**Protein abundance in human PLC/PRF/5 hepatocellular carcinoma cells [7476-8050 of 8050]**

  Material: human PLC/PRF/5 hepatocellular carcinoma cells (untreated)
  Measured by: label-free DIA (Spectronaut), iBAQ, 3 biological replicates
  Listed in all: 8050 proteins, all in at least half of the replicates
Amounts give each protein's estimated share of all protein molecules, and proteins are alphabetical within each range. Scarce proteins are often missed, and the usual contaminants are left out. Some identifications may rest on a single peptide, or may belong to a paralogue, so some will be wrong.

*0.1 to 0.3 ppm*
symbol,protein
ABLIM2,Actin-binding LIM protein 2
ABTB2,Ankyrin repeat and BTB/POZ domain-containing protein 2
ADAMTSL4,ADAMTS-like protein 4
ADCY3,Adenylate cyclase type 3
ADPRH,ADP-ribosylhydrolase ARH1
AEN,Apoptosis-enhancing nuclease
AFM,Afamin
AGMO,Alkylglycerol monooxygenase
AHI1,Jouberin
AKAP5,A-kinase anchor protein 5
AKR1D1,Aldo-keto reductase family 1 member D1
ANGPTL2,Angiopoietin-related protein 2
ANK3,Ankyrin-3
ANKRD42,Ankyrin repeat domain-containing protein 42
ANKRD44,Serine/threonine-protein phosphatase 6 regulatory ankyrin repeat subunit B
ANKRD50,Ankyrin repeat domain-containing protein 50
ANKS3,Ankyrin repeat and SAM domain-containing protein 3
ANTXR2,Anthrax toxin receptor 2
APC,Adenomatous polyposis coli protein
ARHGAP42,Rho GTPase-activating protein 42
ARHGEF17,Rho guanine nucleotide exchange factor 17
ARHGEF26,Rho guanine nucleotide exchange factor 26
ARHGEF6,Rho guanine nucleotide exchange factor 6
ARID5B,AT-rich interactive domain-containing protein 5B
ASAP2,"Arf-GAP with SH3 domain, ANK repeat and PH domain-containing protein 2"
ASNSD1,Asparagine synthetase domain-containing protein 1
ASPM,Abnormal spindle-like microcephaly-associated protein
ATP11C,Phospholipid-transporting ATPase IG
AWAT1,Acyl-CoA wax alcohol acyltransferase 1
B3GNTL1,Queuosine-tRNA galactosyltransferase
B4GALT3,"Beta-1,4-galactosyltransferase 3"
B9D1,B9 domain-containing protein 1
BCL9,B-cell CLL/lymphoma 9 protein
BDP1,Transcription factor TFIIIB component B'' homolog
BLTP2,Bridge-like lipid transfer protein family member 2
BNC2,Zinc finger protein basonuclin-2
BNIP3,BCL2/adenovirus E1B 19 kDa protein-interacting protein 3
BNIP3L,BCL2/adenovirus E1B 19 kDa protein-interacting protein 3-like
BRCA2,Breast cancer type 2 susceptibility protein
BRD10,Uncharacterized bromodomain-containing protein 10
C15orf39,Uncharacterized protein C15orf39
C16orf87,UPF0547 protein C16orf87
C1orf159,Uncharacterized protein C1orf159
C1RL,Complement C1r subcomponent-like protein
C6orf136,Uncharacterized protein C6orf136
C6orf89,Bombesin receptor-activated protein C6orf89
CACFD1,Calcium channel flower homolog
CCDC28A,Coiled-coil domain-containing protein 28A
CCP110,Centriolar coiled-coil protein of 110 kDa
CD5L,CD5 antigen-like
CDK19,Cyclin-dependent kinase 19
CEMIP,Cell migration-inducing and hyaluronan-binding protein
CENPI,Centromere protein I
CENPK,Centromere protein K
CENPN,Centromere protein N
CENPQ,Centromere protein Q
CEP350,Centrosome-associated protein 350
CFAP54,Cilia- and flagella-associated protein 54
CFI,Complement factor I
CHD9,Chromodomain-helicase-DNA-binding protein 9
CHFR,E3 ubiquitin-protein ligase CHFR
CLMN,Calmin
CLTCL1,Clathrin heavy chain 2
COL6A5,Collagen alpha-5(VI) chain
CRACD,Capping protein-inhibiting regulator of actin dynamics
CREB3L2,Cyclic AMP-responsive element-binding protein 3-like protein 2
CRIM1,Cysteine-rich motor neuron 1 protein
CSNK1G2,Casein kinase I isoform gamma-2
CYLD,Ubiquitin carboxyl-terminal hydrolase CYLD
CYP2C18,Cytochrome P450 2C18
CYP4V2,Cytochrome P450 4V2
DAAM1,Disheveled-associated activator of morphogenesis 1
DDX11,ATP-dependent DNA helicase DDX11
DDX11L8,Putative ATP-dependent DNA helicase DDX11-like protein 8
DENND11,DENN domain-containing protein 11
DEPTOR,DEP domain-containing mTOR-interacting protein
DGKQ,Diacylglycerol kinase theta
DHRS4L1,Putative dehydrogenase/reductase SDR family member 4-like 1
DLG2,Disks large homolog 2
DMGDH,"Dimethylglycine dehydrogenase, mitochondrial"
DNAI4,Dynein axonemal intermediate chain 4
DPP6,A-type potassium channel modulatory protein DPP6
DSEL,Dermatan-sulfate epimerase-like protein
DTNA,Dystrobrevin alpha
EPC2,Enhancer of polycomb homolog 2
EPG5,Ectopic P granules protein 5 homolog
ERC2,ERC protein 2
EVPL,Envoplakin
EXO1,Exonuclease 1
FAM210B,"Protein FAM210B, mitochondrial"
FAM219B,Protein FAM219B
FANCA,Fanconi anemia group A protein
FANCB,Fanconi anemia group B protein
FANCG,Fanconi anemia group G protein
FASTKD3,"FAST kinase domain-containing protein 3, mitochondrial"
FBXL19,F-box/LRR-repeat protein 19
FBXL4,F-box/LRR-repeat protein 4
FBXO38,F-box only protein 38
FBXO5,F-box only protein 5
FBXW8,F-box/WD repeat-containing protein 8
FIGN,Fidgetin
FNIP2,Folliculin-interacting protein 2
FOXJ2,Forkhead box protein J2
FOXJ3,Forkhead box protein J3
FOXM1,Forkhead box protein M1
GARRE1,Granule associated Rac and RHOG effector protein 1
GMCL1,Germ cell-less protein-like 1
GMEB1,Glucocorticoid modulatory element-binding protein 1
GMIP,GEM-interacting protein
GNPTAB,N-acetylglucosamine-1-phosphotransferase subunits alpha/beta
GPATCH2,G patch domain-containing protein 2
GPRIN1,G protein-regulated inducer of neurite outgrowth 1
GPT,Alanine aminotransferase 1
GPX6,Glutathione peroxidase 6
GRAMD2B,GRAM domain-containing protein 2B
GRAMD4,GRAM domain-containing protein 4
GRK5,G protein-coupled receptor kinase 5
GUCA1C,Guanylyl cyclase-activating protein 3
GZF1,GDNF-inducible zinc finger protein 1
HECTD4,Probable E3 ubiquitin-protein ligase HECTD4
HERPUD2,Homocysteine-responsive endoplasmic reticulum-resident ubiquitin-like domain member 2 protein
HOMEZ,Homeobox and leucine zipper protein Homez
HOXA5,Homeobox protein Hox-A5
HPSE,Heparanase
ICE2,Little elongation complex subunit 2
ICOSLG,ICOS ligand
IFI44,Interferon-induced protein 44
IGSF1,Immunoglobulin superfamily member 1
INPP5B,"Type II inositol 1,4,5-trisphosphate 5-phosphatase"
ITPR1,"Inositol 1,4,5-trisphosphate-gated calcium channel ITPR1"
JADE1,Protein Jade-1
JAK3,Tyrosine-protein kinase JAK3
KBTBD6,Kelch repeat and BTB domain-containing protein 6
KBTBD7,Kelch repeat and BTB domain-containing protein 7
KCNK12,Potassium channel subfamily K member 12
KDM2B,Lysine-specific demethylase 2B
KIAA0825,Uncharacterized protein KIAA0825
KLB,Beta-klotho
KLHL18,Kelch-like protein 18
KLHL42,Kelch-like protein 42
L3MBTL2,Lethal(3)malignant brain tumor-like protein 2
L3MBTL3,Lethal(3)malignant brain tumor-like protein 3
LAMA4,Laminin subunit alpha-4
LIN37,Protein lin-37 homolog
LMBRD2,G-protein coupled receptor-associated protein LMBRD2
LRP5,Low-density lipoprotein receptor-related protein 5
LRRC14,Leucine-rich repeat-containing protein 14
MAF1,Repressor of RNA polymerase III transcription MAF1 homolog
MAGEA11,Melanoma-associated antigen 11
MAGEB2,Melanoma-associated antigen B2
MAP2K5,Dual specificity mitogen-activated protein kinase kinase 5
MARCHF6,E3 ubiquitin-protein ligase MARCHF6
MARF1,Meiosis regulator and mRNA stability factor 1
MATN3,Matrilin-3
MBTPS1,Membrane-bound transcription factor site-1 protease
MED13,Mediator of RNA polymerase II transcription subunit 13
METTL25,Probable methyltransferase-like protein 25
MFSD8,Major facilitator superfamily domain-containing protein 8
MFSD9,Major facilitator superfamily domain-containing protein 9
MICALL2,MICAL-like protein 2
MIIP,Migration and invasion-inhibitory protein
MINDY4,Probable ubiquitin carboxyl-terminal hydrolase MINDY-4
MLLT10,Protein AF-10
MLXIP,MLX-interacting protein
MNT,Max-binding protein MNT
MPPE1,Metallophosphoesterase 1
MSH5,MutS protein homolog 5
MSX2,Homeobox protein MSX-2
MTIF3,"Translation initiation factor IF-3, mitochondrial"
MTSS1,Protein MTSS 1
MTSS2,Protein MTSS 2
N4BP1,NEDD4-binding protein 1
NAT9,Alpha/beta-tubulin-N-acetyltransferase 9
NAV1,Neuron navigator 1
NCAM1,Neural cell adhesion molecule 1
NCR3LG1,Natural cytotoxicity triggering receptor 3 ligand 1
NECTIN1,Nectin-1
NEK4,Serine/threonine-protein kinase Nek4
NFATC3,"Nuclear factor of activated T-cells, cytoplasmic 3"
NOCT,Nocturnin
NOL4L,Nucleolar protein 4-like
NUAK1,NUAK family SNF1-like kinase 1
NUFIP1,FMR1-interacting protein NUFIP1
NYNRIN,Protein NYNRIN
ODF2,Outer dense fiber protein 2
OGFOD2,2-oxoglutarate and iron-dependent oxygenase domain-containing protein 2
OR6C1,Olfactory receptor 6C1
OR9A1P,Olfactory receptor 9A1
OTUB2,Ubiquitin thioesterase OTUB2
PAN3,PAN2-PAN3 deadenylation complex subunit PAN3
PCYOX1L,Prenylcysteine oxidase 1-like
PDCD7,Programmed cell death protein 7
PHC1,Polyhomeotic-like protein 1
PHYKPL,5-phosphohydroxy-L-lysine phospho-lyase
PI4KAP2,Putative phosphatidylinositol 4-kinase alpha-like protein P2
PIK3CD,"Phosphatidylinositol 4,5-bisphosphate 3-kinase catalytic subunit delta isoform"
PLA2G4A,Cytosolic phospholipase A2
PLEKHH2,Pleckstrin homology domain-containing family H member 2
PLEKHM1,Pleckstrin homology domain-containing family M member 1
PLEKHM2,Pleckstrin homology domain-containing family M member 2
PLK4,Serine/threonine-protein kinase PLK4
PLXNC1,Plexin-C1
PNMA8A,Paraneoplastic antigen-like protein 8A
POMT1,Protein O-mannosyl-transferase 1
PPDPF,Pancreatic progenitor cell differentiation and proliferation factor
PPP1R16A,Protein phosphatase 1 regulatory subunit 16A
PRAG1,Inactive tyrosine-protein kinase PRAG1
PRODH,"Proline dehydrogenase 1, mitochondrial"
PRR36,Proline-rich protein 36
PRSS23,Serine protease 23
PRSS53,Serine protease 53
PRUNE2,Protein prune homolog 2
PSMA8,Proteasome subunit alpha-type 8
PTPN13,Tyrosine-protein phosphatase non-receptor type 13
PXDC1,PX domain-containing protein 1
RAB11FIP2,Rab11 family-interacting protein 2
RAB15,Ras-related protein Rab-15
RAB1C,Putative Ras-related protein Rab-1C
RANBP17,Ran-binding protein 17
RGPD5,RANBP2-like and GRIP domain-containing protein 5/6
RIC1,Guanine nucleotide exchange factor subunit RIC1
RIN2,Ras and Rab interactor 2
RIPOR2,Rho family-interacting cell polarization regulator 2
RIT1,GTP-binding protein Rit1
RLF,Zinc finger protein Rlf
RLIM,E3 ubiquitin-protein ligase RLIM
RNF138,E3 ubiquitin-protein ligase RNF138
RNF168,E3 ubiquitin-protein ligase RNF168
RNF216,E3 ubiquitin-protein ligase RNF216
RNF6,E3 ubiquitin-protein ligase RNF6
RPL36A,Large ribosomal subunit protein eL42
RPS6KC1,Ribosomal protein S6 kinase delta-1
RUBCN,Run domain Beclin-1-interacting and cysteine-rich domain-containing protein
RWDD2B,RWD domain-containing protein 2B
RYR3,Ryanodine receptor 3
SAMD9,Sterile alpha motif domain-containing protein 9
SAV1,Protein salvador homolog 1
SCAP,Sterol regulatory element-binding protein cleavage-activating protein
SCML4,Sex comb on midleg-like protein 4
SEMA3E,Semaphorin-3E
SEMA4F,Semaphorin-4F
SENP6,Sentrin-specific protease 6
SERPINB11,Serpin B11
SESN1,Sestrin-1
SFRP1,Secreted frizzled-related protein 1
SH2D5,SH2 domain-containing protein 5
SHQ1,Protein SHQ1 homolog
SKA2,Spindle and kinetochore-associated protein 2
SKI,Ski oncogene
SLC23A2,Solute carrier family 23 member 2
SLC25A25,Mitochondrial adenyl nucleotide antiporter SLC25A25
SLC2A4,"Solute carrier family 2, facilitated glucose transporter member 4"
SLC35B1,Solute carrier family 35 member B1
SLC35D1,Nucleotide sugar transporter SLC35D1
SLC35F2,Solute carrier family 35 member F2
SLC38A9,Neutral amino acid transporter 9
SLC44A2,Choline transporter-like protein 2
SLC7A11,Cystine/glutamate transporter
SLC7A2,Cationic amino acid transporter 2
SLIT2,Slit homolog 2 protein
SMAGP,Small cell adhesion glycoprotein
SMCR8,Guanine nucleotide exchange protein SMCR8
SMYD4,Protein-lysine N-methyltransferase SMYD4
SNAP47,Synaptosomal-associated protein 47
SNX16,Sorting nexin-16
SOCS6,Suppressor of cytokine signaling 6
SP110,Sp110 nuclear body protein
SP2,Transcription factor Sp2
SPRYD3,SPRY domain-containing protein 3
SPTLC3,Serine palmitoyltransferase 3
SRD5A3,Polyprenal reductase
ST3GAL5,"Lactosylceramide alpha-2,3-sialyltransferase"
STARD3,StAR-related lipid transfer protein 3
STK11,Serine/threonine-protein kinase STK11
STN1,CST complex subunit STN1
SYBU,Syntabulin
SYNM,Synemin
TANC2,Protein TANC2
TBL1Y,F-box-like/WD repeat-containing protein TBL1Y
TBX3,T-box transcription factor TBX3
TCF3,Transcription factor E2-alpha
TEAD3,Transcriptional enhancer factor TEF-5
TEDC2,Tubulin epsilon and delta complex protein 2
TEP1,Telomerase protein component 1
TEPSIN,AP-4 complex accessory subunit Tepsin
TIMP3,Metalloproteinase inhibitor 3
TINF2,TERF1-interacting nuclear factor 2
TKTL2,Transketolase-like protein 2
TMC6,Transmembrane channel-like protein 6
TMC7,Transmembrane channel-like protein 7
TMCC1,Transmembrane and coiled-coil domains protein 1
TMCO5A,Transmembrane and coiled-coil domain-containing protein 5A
TMEM131L,Transmembrane protein 131-like
TMEM260,Protein O-mannosyl-transferase TMEM260
TMEM51,Transmembrane protein 51
TMEM94,Transmembrane protein 94
TNFAIP3,Tumor necrosis factor alpha-induced protein 3
TNIP2,TNFAIP3-interacting protein 2
TNRC6C,Trinucleotide repeat-containing gene 6C protein
TRNP1,TMF-regulated nuclear protein 1
TSC1,Hamartin
TSSK4,Testis-specific serine/threonine-protein kinase 4
TTC31,Tetratricopeptide repeat protein 31
TTC9,Tetratricopeptide repeat protein 9A
TTN,Titin
TUBGCP5,Gamma-tubulin complex component 5
UBASH3A,Ubiquitin-associated and SH3 domain-containing protein A
UBN2,Ubinuclein-2
UBTD2,Ubiquitin domain-containing protein 2
ULBP3,UL16-binding protein 3
USP30,Ubiquitin carboxyl-terminal hydrolase 30
WDR19,WD repeat-containing protein 19
WDR35,WD repeat-containing protein 35
WEE1,Wee1-like protein kinase
WHR1,Winged helix repair factor 1
WNK4,Serine/threonine-protein kinase WNK4
WWC1,Protein KIBRA
WWC3,Protein WWC3
XIRP1,Xin actin-binding repeat-containing protein 1
XPO6,Exportin-6
ZBTB11,Zinc finger and BTB domain-containing protein 11
ZBTB7B,Zinc finger and BTB domain-containing protein 7B
ZC3H10,Zinc finger CCCH domain-containing protein 10
ZKSCAN8,Zinc finger protein with KRAB and SCAN domains 8
ZMYM1,Zinc finger MYM-type protein 1
ZNF225,Zinc finger protein 225
ZNF48,Zinc finger protein 48
ZNF516,Zinc finger protein 516
ZNF564,Zinc finger protein 564
ZNF574,Zinc finger protein 574
ZNF595,Zinc finger protein 595
ZNF644,Zinc finger protein 644
ZNF669,Zinc finger protein 669
ZNF670,Zinc finger protein 670
ZNF672,Zinc finger protein 672
ZNF724,Zinc finger protein 724
ZNF770,Zinc finger protein 770
ZNF791,Zinc finger protein 791
ZNF883,Zinc finger protein 883
ZNF891,Zinc finger protein 891

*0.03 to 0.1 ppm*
symbol,protein_name
ABCC10,ATP-binding cassette sub-family C member 10
ACAP1,"Arf-GAP with coiled-coil, ANK repeat and PH domain-containing protein 1"
ACE,Angiotensin-converting enzyme
ADCK5,Uncharacterized aarF domain-containing protein kinase 5
ADNP2,Activity-dependent neuroprotector homeobox protein 2
AGTPBP1,Cytosolic carboxypeptidase 1
APPBP2,Amyloid protein-binding protein 2
ARHGAP32,Rho GTPase-activating protein 32
ASXL1,Polycomb group protein ASXL1
ATG4C,Cysteine protease ATG4C
ATP13A3,Polyamine-transporting ATPase 13A3
BBS2,BBSome complex member BBS2
BBS4,BBSome complex member BBS4
BBS7,BBSome complex member BBS7
BCOR,BCL-6 corepressor
BRSK2,Serine/threonine-protein kinase BRSK2
BRWD1,Bromodomain and WD repeat-containing protein 1
CABLES1,CDK5 and ABL1 enzyme substrate 1
CAPN9,Calpain-9
CARD11,Caspase recruitment domain-containing protein 11
CASZ1,Zinc finger protein castor homolog 1
CAV2,Caveolin-2
CCDC107,Coiled-coil domain-containing protein 107
CCDC14,Coiled-coil domain-containing protein 14
CCDC82,Coiled-coil domain-containing protein 82
CCHCR1,Coiled-coil alpha-helical rod protein 1
CCNE1,G1/S-specific cyclin-E1
CD163L1,Scavenger receptor cysteine-rich type 1 protein M160
CDC42BPG,Serine/threonine-protein kinase MRCK gamma
CENPO,Centromere protein O
CEP95,Centrosomal protein of 95 kDa
CHD3,Chromodomain-helicase-DNA-binding protein 3
CHD6,Chromodomain-helicase-DNA-binding protein 6
CLOCK,Circadian locomoter output cycles protein kaput
CNTNAP4,Contactin-associated protein-like 4
CNTRL,Centriolin
COMP,Cartilage oligomeric matrix protein
DCAF15,DDB1- and CUL4-associated factor 15
DENND4B,DENN domain-containing protein 4B
DLG5,Disks large homolog 5
DNAAF2,Protein kintoun
DNAH1,Dynein axonemal heavy chain 1
DPF3,Zinc finger protein DPF3
DSE,Dermatan-sulfate epimerase
DTX2,Probable E3 ubiquitin-protein ligase DTX2
DUS4L,tRNA-dihydrouridine(20a/20b) synthase [NAD(P)+]-like
DYNC2I1,Cytoplasmic dynein 2 intermediate chain 1
DYRK1B,Dual specificity tyrosine-phosphorylation-regulated kinase 1B
E2F5,Transcription factor E2F5
ENGASE,Cytosolic endo-beta-N-acetylglucosaminidase
EPB41L4B,Band 4.1-like protein 4B
EPHB3,Ephrin type-B receptor 3
ERCC8,DNA excision repair protein ERCC-8
EVL,Ena/VASP-like protein
EXPH5,Exophilin-5
FAM135A,Protein FAM135A
FAM200C,Protein FAM200C
FAM234B,Protein FAM234B
FBXO42,F-box only protein 42
FCGBP,IgGFc-binding protein
FERMT3,Fermitin family homolog 3
FERRY3,Ferry endosomal RAB5 effector complex subunit 3
FOXC1,Forkhead box protein C1
GAREM1,GRB2-associated and regulator of MAPK protein 1
GBP5,Guanylate-binding protein 5
GNA14,Guanine nucleotide-binding protein subunit alpha-14
GNB5,Guanine nucleotide-binding protein subunit beta-5
GPAM,"Glycerol-3-phosphate acyltransferase 1, mitochondrial"
HIVEP2,Transcription factor HIVEP2
HROB,Homologous recombination OB-fold protein
ICE1,Little elongation complex subunit 1
IFT52,Intraflagellar transport protein 52 homolog
IPMK,Inositol polyphosphate multikinase
ITGA4,Integrin alpha-4
KALRN,Kalirin
KANSL2,KAT8 regulatory NSL complex subunit 2
KCNAB2,Voltage-gated potassium channel subunit beta-2
KCTD20,BTB/POZ domain-containing protein KCTD20
KLHL41,Kelch-like protein 41
KMT2C,Histone-lysine N-methyltransferase 2C
LAMA2,Laminin subunit alpha-2
LAMB3,Laminin subunit beta-3
LMF1,Lipase maturation factor 1
LTBP1,Latent-transforming growth factor beta-binding protein 1
LZTS3,Leucine zipper putative tumor suppressor 3
MAMDC2,MAM domain-containing protein 2
MAP3K1,Mitogen-activated protein kinase kinase kinase 1
MAP3K3,Mitogen-activated protein kinase kinase kinase 3
MATK,Megakaryocyte-associated tyrosine-protein kinase
MCC,Colorectal mutant cancer protein
MEIS1,Homeobox protein Meis1
MROH1,Maestro heat-like repeat-containing protein family member 1
MTCL3,Microtubule cross-linking factor 3
MTMR4,"Phosphatidylinositol-3,5-bisphosphate 3-phosphatase MTMR4"
MYPN,Myopalladin
MYSM1,Deubiquitinase MYSM1
NEB,Nebulin
NEU3,Sialidase-3
NFIL3,Nuclear factor interleukin-3-regulated protein
NSD1,"Histone-lysine N-methyltransferase, H3 lysine-36 specific"
NUAK2,NUAK family SNF1-like kinase 2
PANK1,Pantothenate kinase 1
PASK,PAS domain-containing serine/threonine-protein kinase
PCDHGA9,Protocadherin gamma-A9
PHLPP1,PH domain leucine-rich repeat-containing protein phosphatase 1
PIP5K1C,Phosphatidylinositol 4-phosphate 5-kinase type-1 gamma
PLA2G4D,Cytosolic phospholipase A2 delta
PLIN4,Perilipin-4
PLXNA2,Plexin-A2
PPIP5K1,Inositol hexakisphosphate and diphosphoinositol-pentakisphosphate kinase 1
PPP1R3A,Protein phosphatase 1 regulatory subunit 3A
PRICKLE2,Prickle-like protein 2
PRKCH,Protein kinase C eta type
PTPN21,Tyrosine-protein phosphatase non-receptor type 21
PTPRS,Receptor-type tyrosine-protein phosphatase S
PTPRU,Receptor-type tyrosine-protein phosphatase U
RAD51D,DNA repair protein RAD51 homolog 4
RASGEF1A,Ras-GEF domain-containing family member 1A
RGS12,Regulator of G-protein signaling 12
RNFT1,E3 ubiquitin-protein ligase RNFT1
ROR1,Inactive tyrosine-protein kinase transmembrane receptor ROR1
RTTN,Rotatin
SCAPER,S phase cyclin A-associated protein in the endoplasmic reticulum
SEMA3B,Semaphorin-3B
SETD1B,Histone-lysine N-methyltransferase SETD1B
SHPRH,E3 ubiquitin-protein ligase SHPRH
SHROOM2,Protein Shroom2
SHROOM3,Protein Shroom3
SLC19A2,Thiamine transporter 1
SLC30A10,Calcium/manganese antiporter SLC30A10
SLC66A2,Solute carrier family 66 member 2
SNX19,Sorting nexin-19
SOCS2,Suppressor of cytokine signaling 2
SPMAP2L,Sperm microtubule associated protein 2-like
ST18,Suppression of tumorigenicity 18 protein
STARD9,StAR-related lipid transfer protein 9
SUCO,SUN domain-containing ossification factor
TBC1D1,TBC1 domain family member 1
THAP3,THAP domain-containing protein 3
THBS4,Thrombospondin-4
TICAM1,TIR domain-containing adapter molecule 1
TLR5,Toll-like receptor 5
TNFAIP1,BTB/POZ domain-containing adapter for CUL3-mediated RhoA degradation protein 2
TNFRSF21,Tumor necrosis factor receptor superfamily member 21
TRAF3,TNF receptor-associated factor 3
TRIM23,E3 ubiquitin-protein ligase TRIM23
TRIM60,Tripartite motif-containing protein 60
TROAP,Tastin
TTC8,Tetratricopeptide repeat protein 8
UBD,Ubiquitin D
UBXN2B,UBX domain-containing protein 2B
UNC13C,Protein unc-13 homolog C
USP31,Ubiquitin carboxyl-terminal hydrolase 31
USP37,Ubiquitin carboxyl-terminal hydrolase 37
VPS13D,Intermembrane lipid transfer protein VPS13D
VWA3B,von Willebrand factor A domain-containing protein 3B
WDFY3,WD repeat and FYVE domain-containing protein 3
YAE1,Protein YAE1 homolog
ZC3H12A,Endoribonuclease ZC3H12A
ZER1,Protein zer-1 homolog
ZFHX4,Zinc finger homeobox protein 4
ZFP2,Zinc finger protein ZFP2
ZNF131,Zinc finger protein 131
ZNF276,Zinc finger protein 276
ZNF316,Zinc finger protein 316
ZNF446,Zinc finger protein 446
ZNF646,Zinc finger protein 646
ZNF696,Zinc finger protein 696
ZNF865,Zinc finger protein 865

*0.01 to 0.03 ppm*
gene,protein_name
ABCC6,ATP-binding cassette sub-family C member 6
ADAMTS20,A disintegrin and metalloproteinase with thrombospondin motifs 20
ADCY10,Adenylate cyclase type 10
ANKRD11,Ankyrin repeat domain-containing protein 11
AOPEP,Aminopeptidase O
ARHGAP23,Rho GTPase-activating protein 23
ATXN7,Ataxin-7
B3GNT9,"UDP-GlcNAc:betaGal beta-1,3-N-acetylglucosaminyltransferase 9"
CCDC178,Coiled-coil domain-containing protein 178
CELSR1,Cadherin EGF LAG seven-pass G-type receptor 1
CEP112,Centrosomal protein of 112 kDa
CLEC16A,Protein CLEC16A
CPAP,Centrosomal P4.1-associated protein
CUBN,Cubilin
DCHS2,Protocadherin-23
DENND3,DENN domain-containing protein 3
DGKD,Diacylglycerol kinase delta
DNAH7,Dynein axonemal heavy chain 7
DOK2,Docking protein 2
EEIG1,Early estrogen-induced gene 1 protein
ETFBKMT,Electron transfer flavoprotein beta subunit lysine methyltransferase
FAM135B,Protein FAM135B
HACE1,E3 ubiquitin-protein ligase HACE1
HECW2,E3 ubiquitin-protein ligase HECW2
HES1,Transcription factor HES-1
KIF7,Kinesin-like protein KIF7
LPAR3,Lysophosphatidic acid receptor 3
LRP1B,Low-density lipoprotein receptor-related protein 1B
LRRC7,Leucine-rich repeat-containing protein 7
LTBP3,Latent-transforming growth factor beta-binding protein 3
MIGA2,Mitoguardin 2
MLH3,DNA mismatch repair protein Mlh3
MMRN1,Multimerin-1
MYO3B,Myosin-IIIb
NEFH,Neurofilament heavy polypeptide
NPRL2,GATOR1 complex protein NPRL2
NRIP1,Nuclear receptor-interacting protein 1
PCNX3,Pecanex-like protein 3
PPRC1,Peroxisome proliferator-activated receptor gamma coactivator-related protein 1
SCLT1,Sodium channel and clathrin linker 1
SIAH2,E3 ubiquitin-protein ligase SIAH2
SPATA31H1,Spermatogenesis-associated protein 31H1
TAF1L,Transcription initiation factor TFIID subunit 1-like
TECTA,Alpha-tectorin
THAP4,Peroxynitrite isomerase THAP4
THEMIS2,Protein THEMIS2
TRIM46,Tripartite motif-containing protein 46
TRPM7,Transient receptor potential cation channel subfamily M member 7
UBE3B,Ubiquitin-protein ligase E3B
USP27X,Ubiquitin carboxyl-terminal hydrolase 27
VPS13B,Intermembrane lipid transfer protein VPS13B
ZFYVE26,Zinc finger FYVE domain-containing protein 26
ZNF211,Zinc finger protein 211

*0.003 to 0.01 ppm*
gene,protein_name
ADGRA3,Adhesion G protein-coupled receptor A3
CASP8AP2,CASP8-associated protein 2
CSPP1,Centrosome and spindle pole-associated protein 1
DNHD1,Dynein heavy chain domain-containing protein 1
ILDR2,Immunoglobulin-like domain-containing receptor 2
JARID2,Protein Jumonji
PRDM2,PR domain zinc finger protein 2
RGPD1,RANBP2-like and GRIP domain-containing protein 1
ZBTB17,Zinc finger and BTB domain-containing protein 17
ZEB1,Zinc finger E-box-binding homeobox 1
ZNF658,Zinc finger protein 658

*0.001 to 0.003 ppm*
gene,name
ABCA2,ATP-binding cassette sub-family A member 2
LIFR,Leukemia inhibitory factor receptor